**Oxysterol-binding protein-related protein 10 (OSBPL10), Homo sapiens (entries 1 to 170 of 340)**

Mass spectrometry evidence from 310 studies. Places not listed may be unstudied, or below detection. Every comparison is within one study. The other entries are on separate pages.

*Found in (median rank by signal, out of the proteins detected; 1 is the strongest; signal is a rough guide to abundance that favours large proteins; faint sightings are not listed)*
• LPS141 cells — no. 1300 of 6600 (1 study)
• RMG-1 cells — no. 870 of 2500 (1 study)
• anterior lens capsule — no. 1400 of 5500 (1 study)
• iPSC-derived macrophages — no. 2000 of 9100 (1 study)
• bone marrow plasma cells — no. 1200 of 2800 (1 study)
• SK-MEL-2 cells — no. 2000 of 6600 (1 study)
• JHOC-5 cells — no. 2200 of 6900 (2 studies, 1600 to 2700)
• MD55A3 cells — no. 2300 of 7700 (1 study)
• Caco-2 cells — no. 2000 of 5500 (2 studies, 1300 to 2600)
• renal proximal tubular epithelial cells (Homo sapiens with BK polyomavirus) — no. 2400 of 7500 (1 study)
• A375R cells — no. 2100 of 5600 (1 study)
• OVCAR-3 cells — no. 2600 of 8700 (2 studies, 2000 to 3300)
• LS180 cells — no. 3000 of 11000 (1 study)
• iPS cells — no. 2400 of 7100 (2 studies, 1900 to 2900)
• U251 cells — no. 2100 of 5400 (1 study)
• renal proximal tubular epithelial cells — no. 2500 of 7500 (1 study)
• U2OS cells — no. 2400 of 6400 (13 studies, middle half 1800 to 2600)
• H441 cells — no. 2600 of 7700 (2 studies, 2600 to 2700)
• EGI-1 cells — no. 2400 of 5800 (1 study)
• KM12C cells — no. 2600 of 6800 (1 study)
• trophectoderm-like cells — no. 3000 of 8600 (1 study)
• lung microvascular endothelial cells — no. 2200 of 4600 (1 study)
• KM12L4a cells — no. 2400 of 5600 (1 study)
• kidney cortex — no. 2500 of 6200 (1 study)
• skeletal muscle — no. 2300 of 4900 (2 studies, 1900 to 2600)
• WM-266-4 cells — no. 1600 of 2500 (1 study)
• KM12SM cells — no. 2700 of 6700 (1 study)
• Panc-1 cells — no. 2700 of 6600 (5 studies, 2200 to 4800)
• LM2 cells — no. 2900 of 7400 (1 study)
• embryonic stem cells — no. 3200 of 9300 (2 studies, 2900 to 3500)
• sperm — no. 2800 of 6800 (2 studies)
• lymphoma cell lines — no. 3200 of 9100 (1 study)
• SCaBER cells — no. 2500 of 5400 (1 study)
• SaOS-2 cells — no. 2900 of 7000 (1 study)
• induced pluripotent stem cells — no. 3000 of 7700 (14 studies, middle half 2500 to 4000)
• HT-29 cells — no. 3100 of 8300 (4 studies, 2700 to 4500)
• KM12 cells — no. 2600 of 5500 (2 studies, 2200 to 3000)
• kidney — no. 2200 of 3900 (1 study)
• BT-474 cells — no. 3100 of 8000 (2 studies, 2800 to 3400)
• endometrium — no. 2200 of 4000 (1 study)
• placenta barrier model — no. 3000 of 7000 (1 study)
• urothelial cells — no. 3100 of 7500 (1 study)
• urothelial cells (Homo sapiens with BK polyomavirus) — no. 3100 of 7500 (1 study)
• PC-3 cells — no. 2900 of 6900 (7 studies, 1100 to 4100)
• enteroids — no. 2800 of 6300 (1 study)
• temporal cortex — no. 2600 of 5300 (1 study)
• chronic lymphocytic leukemia cells — no. 2200 of 3600 (2 studies, 1800 to 2600)
• germinal vesicle oocytes — no. 2800 of 6000 (1 study)
• frontal cortex — no. 2200 of 3700 (1 study)
• SW620 cells — no. 3000 of 6700 (2 studies, 2700 to 3200)
• A375 cells — no. 2900 of 6200 (10 studies, middle half 2200 to 3300)
• NIH:OVCAR-3 cells — no. 2600 of 4900 (1 study)
• intestinal epithelial cell monolayers — no. 2700 of 5500 (1 study)
• AsPC-1 cells — no. 2700 of 5300 (2 studies, 2700 to 2800)
• articular chondrocytes — no. 3200 of 7200 (1 study)
• occipital cortex — no. 2300 of 3800 (1 study)
• glioblastoma cells — no. 3500 of 8700 (2 studies, 2400 to 4700)
• Huh7 cells (Homo sapiens with Severe acute respiratory syndrome coronavirus 2) — no. 2500 of 4200 (1 study)
• AGS cells — no. 2800 of 5300 (3 studies, 2700 to 2800)
• tumor — no. 3000 of 6200 (1 study)
• Ramos cells — no. 3100 of 6700 (2 studies, 2900 to 3300)
• DLD-1 cells — no. 3600 of 8900 (3 studies, 2800 to 4900)
• N/TERT keratinocytes — no. 2600 of 4700 (1 study)
• SH-SY5Y cells — no. 3800 of 9500 (2 studies, 2600 to 5000)
• MCF10A cells — no. 3300 of 7300 (4 studies, 2400 to 4800)
• SK-OV-3 cells — no. 2700 of 4800 (1 study)
• keratinocytes — no. 2600 of 4500 (2 studies, 2200 to 3100)
• HaCaT cells — no. 3600 of 8400 (3 studies, 3500 to 4900)
• organotypic epidermis — no. 3200 of 6700 (1 study)
• breast — no. 3400 of 7300 (1 study)
• Caki-2 cells — no. 2300 of 3300 (1 study)
• SW1463 cells — no. 3700 of 8600 (1 study)
• HUVEC-CS cells — no. 3100 of 5900 (1 study)
• 2-cell embryo — no. 3100 of 6100 (1 study)
• Hs 578T cells — no. 3000 of 5500 (1 study)
• bone marrow mesenchymal stromal cells — no. 3100 of 5800 (1 study)
• proximal tubular epithelial cells — no. 3200 of 6400 (1 study)
• LM3 cells — no. 3000 of 5300 (1 study)
• Merkel cell carcinoma xenograft tumor (Homo sapiens with Mus musculus) — no. 4200 of 11000 (1 study)
• ARPE-19 cells — no. 3700 of 8300 (1 study)
• iPSC-derived cardiomyocytes — no. 3900 of 8800 (2 studies, 3600 to 4100)
• jejunal enteroids — no. 3400 of 6700 (1 study)
• 143B cells — no. 2800 of 4500 (1 study)
• endothelial cells — no. 2700 of 4300 (1 study)
• lentoid bodies — no. 3900 of 8700 (1 study)
• MCF-7 cells — no. 3600 of 7200 (11 studies, middle half 2900 to 4300)
• RCC4 cells — no. 3300 of 6300 (1 study)
• SW480 cells — no. 3500 of 6900 (5 studies, 2000 to 5000)
• synovial fibroblasts — no. 3300 of 6000 (1 study)
• SNU-C5 cells (Homo sapiens with Escherichia coli) — no. 4100 of 9100 (1 study)
• gastric cancer cell lines — no. 3700 of 7500 (1 study)
• A549 cells — no. 3700 of 7500 (9 studies, middle half 3300 to 4800)
• HPAC cells — no. 3400 of 6100 (1 study)
• MDA-MB-231 cells — no. 3300 of 6000 (16 studies, middle half 2600 to 3800)
• colorectal cancer organoids — no. 3400 of 6400 (1 study)
• colon organoids — no. 3700 of 7500 (1 study)
• foreskin fibroblasts — no. 4100 of 9000 (1 study)
• brain — no. 2700 of 3800 (1 study)
• Calu-3 cells (Homo sapiens with Severe acute respiratory syndrome coronavirus 2) — no. 3700 of 7400 (3 studies, 2600 to 4600)
• HEK293T cells — no. 3800 of 7700 (6 studies, 3600 to 4600)
• SNU-C5 cells — no. 3900 of 8000 (1 study)
• pancreatic cancer cells — no. 3500 of 6300 (1 study)
• aortic smooth muscle cells — no. 3200 of 5300 (1 study)
• HaCaT cells (Homo sapiens with Human alphaherpesvirus 1) — no. 3600 of 6600 (1 study)
• MDA-MB-468 cells — no. 4600 of 11000 (1 study)
• luminal progenitor cells — no. 3400 of 5800 (1 study)
• Caco-2 cells (Homo sapiens with Severe acute respiratory syndrome coronavirus 2) — no. 3200 of 5200 (1 study)
• A-498 cells — no. 3800 of 7400 (1 study)
• mesangial cells — no. 3700 of 6800 (1 study)
• synovial membrane — no. 3800 of 7000 (1 study)
• Burkitt lymphoma tumor — no. 3200 of 4900 (1 study)
• NT2-D1 cells — no. 3200 of 4800 (1 study)
• HFFF-TERT fibroblasts (Homo sapiens with Vaccinia virus) — no. 3800 of 6900 (2 studies, 3100 to 4400)
• KURAMOCHI cells — no. 3200 of 5100 (1 study)
• HFFF-TERT fibroblasts — no. 3800 of 6900 (2 studies, 3100 to 4500)
• HCCLM3 cells — no. 3500 of 5800 (1 study)
• prefrontal cortex — no. 4300 of 8500 (1 study)
• H9 embryonic stem cells — no. 3100 of 4600 (1 study)
• ERα-CALUX cells — no. 3200 of 4700 (1 study)
• HFFF-TERT fibroblasts (Homo sapiens with Human betaherpesvirus 5) — no. 3900 of 7000 (2 studies, 2700 to 5100)
• OCI-Ly1 cells — no. 4100 of 7900 (1 study)
• induced neurons — no. 4100 of 7600 (3 studies, 2000 to 5400)
• 1321N1 cells — no. 4900 of 11000 (1 study)
• urinary bladder — no. 3200 of 4600 (1 study)
• HMC3 cells — no. 4200 of 8100 (2 studies, 3300 to 5200)
• bronchial epithelial cells — no. 3500 of 5500 (1 study)
• bronchial epithelial cells (Homo sapiens with Severe acute respiratory syndrome-related coronavirus) — no. 3500 of 5400 (1 study)
• HepG2 cells — no. 4200 of 8000 (8 studies, middle half 3500 to 4500)
• iPSC-derived retinal pigment epithelium — no. 4100 of 7600 (1 study)
• fibroblasts (Homo sapiens with human cytomegalovirus) — no. 3800 of 6600 (1 study)
• GP2d cells — no. 3700 of 6200 (1 study)
• bronchial epithelial cells (Homo sapiens with Severe acute respiratory syndrome coronavirus 2) — no. 3500 of 5400 (1 study)
• induced hepatocytes — no. 3600 of 5900 (1 study)
• pancreatic neuroendocrine neoplasm — no. 4000 of 7000 (1 study)
• Huh7 cells — no. 4300 of 8200 (5 studies, 3400 to 6500)
• BT-549 cells — no. 4000 of 7000 (1 study)
• kidney tubular epithelial cells — no. 4600 of 9200 (1 study)
• DAOY cells — no. 4000 of 7000 (1 study)
• SK-MEL-147 cells — no. 4300 of 8000 (1 study)
• prostate cancer organoids — no. 4100 of 7100 (1 study)
• CaOV3 cells — no. 3400 of 5000 (1 study)
• breast tumor — no. 4000 of 6700 (1 study)
• A549-ACE2 cells (Homo sapiens with Severe acute respiratory syndrome coronavirus 2) — no. 3900 of 6300 (1 study)
• PNT1A cells — no. 3600 of 5300 (1 study)
• intestinal organoid monolayers (Homo sapiens with microbial community) — no. 3900 of 6300 (1 study)
• embryoid bodies — no. 4200 of 7200 (1 study)
• iPSC-derived neurons — no. 4000 of 6400 (2 studies, 3200 to 4700)
• DU145 cells — no. 3800 of 6000 (1 study)
• LS174T cells — no. 3800 of 6000 (1 study)
• HCT116 cells — no. 4300 of 7500 (10 studies, middle half 3700 to 4500)
• EA.hy926 cells — no. 4500 of 7900 (2 studies, 3600 to 5400)
• A549-ACE2 cells — no. 4100 of 6300 (1 study)
• Flp-In T-REx 293 cells — no. 4700 of 8300 (1 study)
• KCNR cells — no. 4800 of 8700 (1 study)
• HT-1080 cells — no. 4700 of 8200 (1 study)
• low-grade serous ovarian carcinoma cell lines — no. 3800 of 5500 (1 study)
• giant cell tumor of bone cells — no. 4300 of 7000 (1 study)
• T47D cells — no. 4300 of 6900 (1 study)
• HEK293 cells — no. 4800 of 8400 (6 studies, 3100 to 5500)
• SW1990 cells — no. 4400 of 7000 (1 study)
• PEO1 cells — no. 4200 of 6300 (1 study)
• esophagus — no. 4100 of 6000 (1 study)
• HFFF-TERT fibroblasts (Homo sapiens with human cytomegalovirus) — no. 4500 of 7300 (1 study)
• MFM223 and MDA-MB-231 cells — no. 4500 of 6900 (1 study)
• BT-20 cells — no. 4800 of 8100 (1 study)
• melanoma — no. 4600 of 7400 (2 studies, 4500 to 4700)
• A431 cells — no. 4800 of 8000 (2 studies)
• Ishikawa cells — no. 4400 of 6800 (1 study)
• metastatic pancreatic ductal adenocarcinoma tumor — no. 4500 of 7000 (1 study)
• WM239A cells — no. 4600 of 7200 (1 study)